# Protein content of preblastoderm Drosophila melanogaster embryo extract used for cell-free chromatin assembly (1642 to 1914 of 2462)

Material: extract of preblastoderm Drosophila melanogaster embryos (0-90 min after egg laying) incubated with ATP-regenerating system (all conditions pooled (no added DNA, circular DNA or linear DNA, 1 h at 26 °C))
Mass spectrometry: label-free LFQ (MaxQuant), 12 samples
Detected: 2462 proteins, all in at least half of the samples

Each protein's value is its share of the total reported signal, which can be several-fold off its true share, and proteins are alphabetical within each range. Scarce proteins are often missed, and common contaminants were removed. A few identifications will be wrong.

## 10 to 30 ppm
alpha-Est3-PD; Ask1-PC; asl-PA; Arginyl-tRNA--protein transferase 1 (Ate1); Atg4a-PB; Another transcription unit protein (Atu); Bap170-PA; Spectrin beta chain (beta-Spec); betaggt-I-PA; Puff-specific protein Bx42 (Bx42); Protein disulfide-isomerase A6 homolog (CaBP1); NF-kappa-B inhibitor cactus (cact); CaMKI-PB; Calcium/calmodulin-dependent protein kinase type II alpha chain (CaMKII); RNA-binding protein cabeza (caz); Cyclin-dependent kinase 5 homolog (Cdk5); Cen-PB; CenB1A-PA; CG10208-PA; Protein TIPIN homolog (CG10336); CG10375-PA; CG10376-PA; Glutathione S-transferase C-terminal domain-containing protein homolog (CG10428); CG10939-PA; CG11777-PA; CG11788-PA; CG11858-PA; CG11975-PB; CG12007-PA.
CG12237-PA; CG12325-PB; Probable peptidyl-tRNA hydrolase 2 (CG1307); CG13185-PD; CG13992-PC; CG13994-PB; WD repeat-containing protein 55 homolog (CG14722); CG14882-PB; CG14903-PA; CG15047-PA; CG15118-PD; CG15445-PH; Receptor-mediated endocytosis protein 6 homolog (CG1657); CG16721-PC; CG16734-PD; U6 snRNA phosphodiesterase 1 (CG16790); CG16989-PB; CG17078-PE; Serine/threonine-protein kinase CG17528 (CG17528); CG17768-PB; CG18081-PC; CG18787-PB; CG2972-PB; CG30105-PA; CG3040-PA; CG3045-PA; CG31223-PA; CG31249-PA; CG31373-PA.
CG31550-PB; CG32147-PA; tRNA (guanine(37)-N(1))-methyltransferase (CG32281); CG33054-PA; CG34261-PB; Queuine tRNA-ribosyltransferase accessory subunit 2 (CG3434); CG3436-PC; CG3679-PB; CG3756-PA; CG3847-PA; CG3902-PA; CG44001-PE; CG4552-PA; CG4557-PA; CG5567-PA; CG5828-PB; CG5886-PA; CG5913-PA; CG6144-PC; CG6841-PB; CG7328-PA; CG7339-PB; CG7706-PA; CG7737-PA; CWF19-like protein 1 homolog (CG7741); Probable isoaspartyl peptidase/L-asparaginase CG7860 (CG7860); CG7878-PA; Probable deoxyhypusine synthase (CG8005); CG8064-PA.
CG8097-PB; CG8507-PA; CG8841-PB; CG9425-PD; CG9922-PB; CLIP-associating protein (chb); Chromatin accessibility complex 16kD protein (Chrac-16); Cks85A-PC; Chloride intracellular channel Clic (Clic); Conserved oligomeric Golgi complex subunit 2 (Cog2); Conserved oligomeric Golgi complex subunit 7 (Cog7); Conserved oligomeric Golgi complex subunit 8 (Cog8); CstF50-PA; Cathepsin F (CtsF); G1/S-specific cyclin-E (CycE); Cypl-PA; Daxx-like protein (Daxx); DCTN5-p25-PA; DCTN6-p27-PA; Det-PA; Thioredoxin-1 (dhd); Dynein axonemal assembly factor 5 (Dnaaf5); Helicase domino (dom); Protein dpy-30 homolog (Dpy-30L1); Segment polarity protein dishevelled (dsh); Nucleosome-remodeling factor subunit NURF301 (E(bx)); Ethanolamine kinase (eas); ebo-PA; Ect3-PA.
Enhancer of mRNA-decapping protein 3 (Edc3); EDTP-PA; Protein ELYS homolog (Elys); Endophilin-A (EndoA); EndoB-PB; Exo84-PA; FBpp0083320; FBpp0086747; FBpp0099804; FBpp0292226; Mitochondrial fission 1 protein (Fis1); Unc-112-related protein (Fit1); Fum1-PB; Conserved oligomeric Golgi complex subunit 5 (fws); G9a-PA; UDP-glucose 4-epimerase (Gale); GAPcenA-PB; Gcn2-PB; GCS2alpha-PD; Girdin-PA; Grasp65-PA; gry-PB; GstE7-PA; Protein Gawky (gw); GIGYF family protein Gyf (Gyf); Hacl-PA; General transcription and DNA repair factor IIH helicase/translocase subunit XPB (hay); Protein HIRA homolog (Hira); Ho-PA.
homer-PD; Heat shock protein 23 (Hsp23); HSPC300-PB; htk-PD; Protein hu-li tai shao (hts); htt-PB; IKKepsilon-PC; Integrator complex subunit 1 (IntS1); Integrator complex subunit 2 (IntS2); ATP-dependent DNA helicase 2 subunit 1 (Irbp); kst-PF; l(2)37Cb-PA; l(3)02640-PA; l(3)76BDm-PB; La-related protein 1 (larp); Lariat debranching enzyme (ldbr); lqf-PL; Protein maelstrom (mael); MAGE-PA; Mal-A5-PB; MAP kinase-activated protein kinase 2 (MAPk-Ak2); Mediator of RNA polymerase II transcription subunit 14 (MED14); Mediator of RNA polymerase II transcription subunit 25 (MED25); Mediator of RNA polymerase II transcription subunit 30 (MED30); Mediator of RNA polymerase II transcription subunit 4 (MED4); Mediator of RNA polymerase II transcription subunit 7 (MED7); mEFTu1-PB; Men-PB; tRNA (guanine-N(7)-)-methyltransferase (Mettl1).
Mkk4-PC; Muscle LIM protein 1 (Mlp60A); MOB kinase activator-like 2 (Mob2); Modifier of mdg4 (mod(mdg4)); Muscle-specific protein 20 (Mp20); mRNA-cap-PA; msn-PI; Mst85C-PB; Exonuclease mut-7 homolog (Nbr); H/ACA ribonucleoprotein complex subunit 2 (NHP2); Nitrilase and fragile histidine triad fusion protein NitFhit (NitFhit); H/ACA ribonucleoprotein complex subunit 3 (Nop10); Nse4-PC; or-PA; P32-PA; PAN2-PAN3 deadenylation complex subunit PAN3 (PAN3); Patr-1-PB; Pbgs-PB; Protein-L-isoaspartate(D-aspartate) O-methyltransferase (Pcmt); Pyruvate dehydrogenase E1 component subunit beta, mitochondrial (Pdhb); PDZ-GEF-PC; Pex19-PC; Peptidoglycan-recognition protein SB1 (PGRP-SB1); Phosducin-like protein 1 (PhLP1); Pi3K21B-PE; PIP4K-PB; Plp-PP; Peptide-N(4)-(N-acetyl-beta-glucosaminyl)asparagine amidase (Pngl); polybromo-PA.
Pop2-PD; Ppat-Dpck-PA; Phenoloxidase 2 (PPO2); Prp3-PA; Tyrosine-protein phosphatase non-receptor type 61F (Ptp61F); Maternal protein pumilio (pum); Partner of Y14 and mago (Pym); Rabex-5-PA; RagC-D-PA; 5'-3' exoribonuclease 2 homolog (Rat1); Retinoblastoma-binding protein 5 homolog (Rbbp5); Rbcn-3A-PB; Rbcn-3B-PB; Cytoplasmic phosphatidylinositol transfer protein 1 (rdgBbeta); Reps-PB; RhoGAP1A-PB; RhoGEF2-PG; Telomere-associated protein RIF1 (Rif1); DNA-directed RNA polymerase I subunit RPA1 (RpI1); Large ribosomal subunit protein eL31 (RpL31); Rpt3R-PD; Pleckstrin homology domain-containing family F member 1 homolog (rush); DCN1-like protein 4 (SCCRO4); Anillin (scra); Exocyst complex component 5 (Sec10); Exocyst complex component 4 (Sec8); Methionine-R-sulfoxide reductase B1 (SelR); Probable 26S proteasome complex subunit sem1 (Sem1); Sep5-PA.
Histone-lysine N-methyltransferase Set8 (Set8); Sf3a1-PA; Inactive peptidyl-prolyl cis-trans isomerase shutdown (shu); Sin3A-PI; NAD-dependent histone deacetylase sirtuin-1 (Sirt1); Skp2-PE; Protein Smaug (smg); Smyd4-1-PC; Protein strawberry notch (sno); Srp14-PB; Srp54-PA; ssp2-PC; Signal transducer and transcription activator (Stat92E); WASH complex subunit 4 (SWIP); Transcription initiation factor IIB (TfIIB); TfIIEbeta-PA; General transcription factor IIF subunit 2 (TfIIFbeta); tRNA (32-2'-O)-methyltransferase regulator THADA (THADA); Thiolase-PA; THO complex protein 7 (thoc7); Tm1-PC; toc-PA; Tomosyn-PI; Trehalase (Treh); Trs23-PA; Ube3a-PA; UQCR-C1-PB; Usp1-PE; Ubiquitin carboxyl-terminal hydrolase 16/45 (Usp16-45).
Usp39-PA; Usp8-PA; velo-PC; Vacuolar protein sorting-associated protein 16 homolog (Vps16A); Protein vreteno (vret); vtd-PA; Protein wings apart-like (wapl); wde-PB; Telomerase Cajal body protein 1 homolog (WDR79); WD repeat-containing protein 82 (Wdr82); Protein will die slowly (wds); Zfrp8-PB.